Targeted metabolites in equatorial Pacific surface-water particulate matter near 2.6°N (unamended control)

Particulate material from 8 m seawater at an equatorial Pacific station was collected on 0.22 µm filters after prefiltration through a 100 µm mesh, with nothing added. A targeted HILIC LC-MS panel covered amino acids, nucleosides, cytosine and homarine, a phytoplankton-derived compatible solute. It is the unamended reference for an experiment tracing the microbial breakdown of labelled homarine.

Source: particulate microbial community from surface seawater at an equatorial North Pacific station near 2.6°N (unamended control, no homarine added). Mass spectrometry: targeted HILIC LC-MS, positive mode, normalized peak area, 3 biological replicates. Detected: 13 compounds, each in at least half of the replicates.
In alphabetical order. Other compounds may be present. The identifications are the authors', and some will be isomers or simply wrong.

  Adenosine
  Arginine
  Citrulline
  Cytosine
  Deoxyadenosine
  Glutamic acid
  Homarine
  Lysine
  Phenylalanine
  Proline
  Serine
  Tryptophan
  Tyrosine